## Rattus norvegicus Ccl2 C-C motif chemokine 2

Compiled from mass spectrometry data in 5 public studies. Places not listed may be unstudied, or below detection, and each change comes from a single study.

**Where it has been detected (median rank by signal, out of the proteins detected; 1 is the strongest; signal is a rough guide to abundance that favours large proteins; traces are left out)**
• urine [rank 1100 of 1900 (1 study)]
• cardiomyocytes [rank 2200 of 4000 (1 study)]

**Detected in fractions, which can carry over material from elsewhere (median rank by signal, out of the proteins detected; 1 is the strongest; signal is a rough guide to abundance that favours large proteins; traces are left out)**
• precision-cut lung slices, culture medium [rank 41 of 220 (1 study)]
• C6 cells, culture medium [rank 110 of 630 (1 study)]

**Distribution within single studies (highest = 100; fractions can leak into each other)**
• angiotumoroids 100, microvascular fragment spheroids 75, tumor cell spheroids 18

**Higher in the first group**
• angiotumoroid (tumor cells plus microvascular fragments) vs tumor cell spheroid, in angiotumoroids of primary rat breast tumor cells co-cultured with adipose-derived microvascular fragments in low-attachment culture vs spheroids of primary rat breast tumor cells grown in low-attachment culture: 5.5x (n=4)